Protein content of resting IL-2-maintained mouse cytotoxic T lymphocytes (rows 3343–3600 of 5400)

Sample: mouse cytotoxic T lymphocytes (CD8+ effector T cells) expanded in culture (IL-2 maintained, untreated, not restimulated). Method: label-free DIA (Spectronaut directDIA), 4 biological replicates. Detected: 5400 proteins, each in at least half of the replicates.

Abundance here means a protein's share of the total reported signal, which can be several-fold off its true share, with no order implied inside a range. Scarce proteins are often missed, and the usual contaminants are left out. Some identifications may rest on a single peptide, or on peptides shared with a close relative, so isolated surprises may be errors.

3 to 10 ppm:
Abca6 (ATP-binding cassette sub-family A member 6); Abraxas2 (BRISC complex subunit Abraxas 2); Acox3 (Peroxisomal acyl-coenzyme A oxidase 3); Acp5 (Tartrate-resistant acid phosphatase type 5); Acss2 (Acetyl-coenzyme A synthetase, cytoplasmic); Adprs (ADP-ribosylhydrolase ARH3); Adss1 (Adenylosuccinate synthetase isozyme 1); Agfg2 (Arf-GAP domain and FG repeat-containing protein 2); Akna (Microtubule organization protein AKNA); Akr1b10 (Aldo-keto reductase family 1, member B10 (aldose reductase)); Akr7a2 (Aflatoxin B1 aldehyde reductase member 2); Aldh1b1 (Aldehyde dehydrogenase X, mitochondrial); Aldh3a2 (Aldehyde dehydrogenase family 3 member A2); Apoo (MICOS complex subunit Mic26); Arfgef1 (Brefeldin A-inhibited guanine nucleotide-exchange protein 1); Atg4b (Cysteine protease ATG4B); Atpaf2 (ATP synthase mitochondrial F1 complex assembly factor 2); Aven (Cell death regulator Aven).
Avil (Advillin); Bag5 (BAG family molecular chaperone regulator 5); Baz2a (Bromodomain adjacent to zinc finger domain protein 2A); Bcl7b (B-cell CLL/lymphoma 7 protein family member B); Birc5 (Baculoviral IAP repeat-containing protein 5); Bles03 (UPF0696 protein C11orf68 homolog); Blvrb (Flavin reductase (NADPH)); Bmp2k (BMP-2-inducible protein kinase); Brat1 (Integrator complex assembly factor BRAT1); Btrc/Fbxw11 (F-box/WD repeat-containing protein 1A); Carnmt1 (Carnosine N-methyltransferase); Casp6 (Caspase-6); Ccdc86 (Coiled-coil domain-containing protein 86); Ccnd3 (G1/S-specific cyclin-D3); Ccnk (Cyclin-K); Cd226 (CD226 antigen); Cd27 (CD27 antigen); Cd28 (T-cell-specific surface glycoprotein CD28).
Cd6 (T-cell differentiation antigen CD6); Cd96 (T-cell surface protein tactile); Cdk12 (Cyclin-dependent kinase 12); Cers5 (Ceramide synthase 5); Chchd4 (Mitochondrial intermembrane space import and assembly protein 40); Chd2 (Chromodomain-helicase-DNA-binding protein 2); Cisd3 (CDGSH iron-sulfur domain-containing protein 3, mitochondrial); Cks2 (Cyclin-dependent kinases regulatory subunit 2); Clcn3 (H(+)/Cl(-) exchange transporter 3); Clk3 (Dual specificity protein kinase CLK3); Cmss1 (Protein CMSS1); Cog4 (Conserved oligomeric Golgi complex subunit 4); Cog6 (Conserved oligomeric Golgi complex subunit 6); Cog7 (Conserved oligomeric Golgi complex subunit 7); Cops7b (COP9 signalosome complex subunit 7b); Cpt2 (Carnitine O-palmitoyltransferase 2, mitochondrial); Cryz (Quinone oxidoreductase); Cryzl1 (Quinone oxidoreductase-like protein 1).
Czib (CXXC motif containing zinc binding protein); Dap (Death-associated protein 1); Ddx19b (DEAD (Asp-Glu-Ala-Asp) box polypeptide 19b); Dhps (Deoxyhypusine synthase); Dnajc17 (DnaJ homolog subfamily C member 17); Dnajc5 (DnaJ homolog subfamily C member 5); Dtd1 (D-aminoacyl-tRNA deacylase 1); Eci2 (Enoyl-CoA delta isomerase 2); Elapor1 (Endosome/lysosome-associated apoptosis and autophagy regulator 1); Elmo2 (Engulfment and cell motility protein 2); Emc10 (ER membrane protein complex subunit 10); Emc4 (ER membrane protein complex subunit 4); Eml3 (Echinoderm microtubule-associated protein-like 3); Enoph1 (Enolase-phosphatase E1); Exoc3 (Exocyst complex component 3); Exoc7 (Exocyst complex component 7); Eya3 (Protein phosphatase EYA3); Flot2 (Flotillin-2).
Fosl2 (Fos-related antigen 2); Foxk2 (Forkhead box protein K2); Furin (Furin); Gabarapl2 (Gamma-aminobutyric acid receptor-associated protein-like 2); Gga3 (ADP-ribosylation factor-binding protein GGA3); Gins1 (DNA replication complex GINS protein PSF1); Gins3 (DNA replication complex GINS protein PSF3); Gla (Alpha-galactosidase A); Gle1 (mRNA export factor GLE1); Gmeb2 (Glucocorticoid modulatory element-binding protein 2); Golga2 (Golgin subfamily A member 2); Gprin3 (G protein-regulated inducer of neurite outgrowth 3); Grsf1 (G-rich sequence factor 1); Gtse1 (G2 and S phase-expressed protein 1); Gzmg (Granzyme G); H2-Q8 (H-2 class I histocompatibility antigen, Q8 alpha chain); H2bc18 (Histone H2B type 2-B); H2bc26 (Histone H2B type 3-B).
Haus1 (HAUS augmin-like complex subunit 1); Haus7 (HAUS augmin-like complex subunit 7); Hcfc2 (Host cell factor 2); Hdac3 (Histone deacetylase 3); Hdhd2 (Haloacid dehalogenase-like hydrolase domain-containing protein 2); Heatr5b (HEAT repeat-containing protein 5B); Heatr6 (HEAT repeat-containing protein 6); Hirip3 (HIRA-interacting protein 3); Hsd17b8 ((3R)-3-hydroxyacyl-CoA dehydrogenase); Htra2 (Serine protease HTRA2, mitochondrial); Icam1 (Intercellular adhesion molecule 1); Ifng (Interferon gamma); Il12rb1 (Interleukin-12 receptor subunit beta-1); Ints11 (Integrator complex subunit 11); Ints2 (Integrator complex subunit 2); Ints6 (Integrator complex subunit 6); Ints8 (Integrator complex subunit 8); Irf2bp1 (Interferon regulatory factor 2-binding protein 1).
Itga6 (Integrin alpha-6); Jmjd6 (Bifunctional arginine demethylase and lysyl-hydroxylase JMJD6); Kctd12 (BTB/POZ domain-containing protein KCTD12); Kdm4b (Lysine-specific demethylase 4B); Kdm5c (Lysine-specific demethylase 5C); Kgd4 (Alpha-ketoglutarate dehydrogenase component 4); Kiaa2013 (Uncharacterized protein KIAA2013); Klc2 (Kinesin light chain 2); Lactb (Serine beta-lactamase-like protein LACTB, mitochondrial); Lamp2 (Lysosome-associated membrane glycoprotein 2); Lancl2 (LanC-like protein 2); Ldb1 (LIM domain-binding protein 1); Lin7c (Protein lin-7 homolog C); Lrrc57 (Leucine-rich repeat-containing protein 57); Ly75 (Lymphocyte antigen 75); Man1a1 (Mannosyl-oligosaccharide 1,2-alpha-mannosidase IA); Map6 (Microtubule-associated protein 6); Mcl1 (Induced myeloid leukemia cell differentiation protein Mcl-1 homolog).
Med23 (Mediator of RNA polymerase II transcription subunit 23); Mon2 (Protein MON2 homolog); Mpp1 (55 kDa erythrocyte membrane protein); Mrfap1 (MORF4 family-associated protein 1); Mrpl1 (Large ribosomal subunit protein uL1m); Mrpl15 (Large ribosomal subunit protein uL15m); Mrpl49 (Large ribosomal subunit protein mL49); Mrpl55 (Large ribosomal subunit protein mL55); Mrps10 (Small ribosomal subunit protein uS10m); Mrps18b (Small ribosomal subunit protein mS40); Mrps21 (Small ribosomal subunit protein bS21m); Mrps28 (Small ribosomal subunit protein bS1m); Mrps34 (Small ribosomal subunit protein mS34); Mrps35 (Small ribosomal subunit protein mS35); Mrrf (Ribosome-recycling factor, mitochondrial); Msra (Mitochondrial peptide methionine sulfoxide reductase); Mtmr1 (Phosphatidylinositol-3-phosphate phosphatase MTMR1); Myo5a (Unconventional myosin-Va).
Naa20 (N-alpha-acetyltransferase 20); Nbn (Nibrin); Ncoa3 (Nuclear receptor coactivator 3); Ncor1 (Nuclear receptor corepressor 1); Ndufa11 (NADH dehydrogenase [ubiquinone] 1 alpha subcomplex subunit 11); Ndufa5 (NADH dehydrogenase [ubiquinone] 1 alpha subcomplex subunit 5); Ndufc2 (NADH dehydrogenase [ubiquinone] 1 subunit C2); Ndufs4 (NADH dehydrogenase [ubiquinone] iron-sulfur protein 4, mitochondrial); Ndufs7 (NADH dehydrogenase [ubiquinone] iron-sulfur protein 7, mitochondrial); Nedd9 (Enhancer of filamentation 1); Nipsnap2 (Protein NipSnap homolog 2); Nipsnap3b (Protein NipSnap homolog 3B); Nisch (Nischarin); Nt5c3a (Cytosolic 5'-nucleotidase 3A); Nudt16 (U8 snoRNA-decapping enzyme); Orc1 (Origin recognition complex subunit 1); Orc3 (Origin recognition complex subunit 3); Orc4 (Origin recognition complex subunit 4).
P10404 (MLV-related proviral Env polyprotein); P4ha2 (Prolyl 4-hydroxylase subunit alpha-2); Pank2 (Pantothenate kinase 2, mitochondrial); Pdcd2 (Programmed cell death protein 2); Pdha2 (Pyruvate dehydrogenase E1 component subunit alpha, testis-specific form, mitochondrial); Pdxp (Chronophin); Phc3 (Polyhomeotic-like protein 3); Phf8 (Histone lysine demethylase PHF8); Phip (PH-interacting protein); Pigu (GPI-anchor transamidase component PIGU); Pimreg (Protein PIMREG); Pip4k2a (Phosphatidylinositol 5-phosphate 4-kinase type-2 alpha); Poldip2 (Polymerase delta-interacting protein 2); Ppfia1 (Ppfia1 protein); Ppp2r5e (Serine/threonine-protein phosphatase 2A 56 kDa regulatory subunit epsilon isoform); Prkcd (Protein kinase C delta type); Prkd2 (Serine/threonine-protein kinase D2); Prmt7 (Protein arginine N-methyltransferase 7).
Prpf38b (Pre-mRNA-splicing factor 38B); Psmg3 (Proteasome assembly chaperone 3); Ptcd2 (Pentatricopeptide repeat-containing protein 2, mitochondrial); Ptgr3 (Prostaglandin reductase-3); Pttg1ip (Pituitary tumor-transforming gene 1 protein-interacting protein); Rabgap1 (Rab GTPase-activating protein 1); Raf1 (RAF proto-oncogene serine/threonine-protein kinase); Rapgef6 (Rap guanine nucleotide exchange factor (GEF) 6); Rb1 (Retinoblastoma-associated protein); Rbbp6 (E3 ubiquitin-protein ligase RBBP6); Rbm5 (RNA-binding protein 5); Recql (ATP-dependent DNA helicase Q1); Reps1 (RalBP1-associated Eps domain-containing protein 1); Riok2 (Serine/threonine-protein kinase RIO2); Rpe (Ribulose-phosphate 3-epimerase); Rpl37 (Large ribosomal subunit protein eL37); Sap30bp (SAP30-binding protein); Selenos (Selenoprotein S).
Setdb1 (Histone-lysine N-methyltransferase SETDB1); Sfr1 (Swi5-dependent recombination DNA repair protein 1 homolog); Shc1 (SHC-transforming protein 1); Sigirr (Single Ig IL-1-related receptor); Sil1 (Nucleotide exchange factor SIL1); Slc25a17 (Peroxisomal membrane protein PMP34); Slc33a1 (Acetyl-coenzyme A transporter 1); Slc38a1 (Sodium-coupled neutral amino acid symporter 1); Slc39a7 (Zinc transporter SLC39A7); Smap (Small acidic protein); Smc6 (Structural maintenance of chromosomes protein 6); Snap23 (Synaptosomal-associated protein 23); Spcs1 (Signal peptidase complex subunit 1); Sqle (Squalene monooxygenase); Strn4 (Striatin-4); Stx12 (Syntaxin-12); Stx5 (Syntaxin-5); Suox (Sulfite oxidase, mitochondrial).
Supt4h1a/Supt4h1b (Transcription elongation factor SPT4-A); Synrg (Synergin gamma); Taf9 (Transcription initiation factor TFIID subunit 9); Tbc1d17 (TBC1 domain family member 17); Terf2ip (Telomeric repeat-binding factor 2-interacting protein 1); Thoc7 (THO complex subunit 7 homolog); Tmem126a (Transmembrane protein 126A); Tmem87a (Transmembrane protein 87A); Tnfaip8l2 (Tumor necrosis factor alpha-induced protein 8-like protein 2); Tollip (Toll-interacting protein); Traf2 (TNF receptor-associated factor 2); Trappc1 (Trafficking protein particle complex subunit 1); Trim16 (Tripartite motif-containing protein 16); Trip11 (Thyroid hormone receptor interactor 11); Trp53i11 (Tumor protein p53-inducible protein 11); Ttc38 (Tetratricopeptide repeat protein 38); Txnrd2 (Thioredoxin reductase 2, mitochondrial); Ube2h (Ubiquitin-conjugating enzyme E2 H).
Ube2j1 (Ubiquitin-conjugating enzyme E2 J1); Ubfd1 (Ubiquitin domain-containing protein UBFD1); Ubp1 (Upstream-binding protein 1); Ufsp2 (Ufm1-specific protease 2); Ugdh (UDP-glucose 6-dehydrogenase); Uqcrq (Cytochrome b-c1 complex subunit 8); Usp48 (Ubiquitin carboxyl-terminal hydrolase 48); Utp23 (rRNA-processing protein UTP23 homolog); Vps16 (Vacuolar protein sorting-associated protein 16 homolog); Vps45 (Vacuolar protein sorting-associated protein 45); Vps53 (Vacuolar protein sorting-associated protein 53 homolog); Washc2 (WASH complex subunit 2); Washc4 (WASH complex subunit 4); Wdfy1 (WD repeat and FYVE domain-containing protein 1); Wdr11 (WD repeat-containing protein 11); Wdr4 (tRNA (guanine-N(7)-)-methyltransferase non-catalytic subunit WDR4); Xcl1 (Lymphotactin); Yrdc (Threonylcarbamoyl-AMP synthase).
Zc3h13 (Zinc finger CCCH domain-containing protein 13); Zdhhc20 (Palmitoyltransferase ZDHHC20); Zfand6 (AN1-type zinc finger protein 6); Znf326 (DBIRD complex subunit ZNF326); Znf512 (Zinc finger protein 512); Znf830 (Zinc finger protein 830).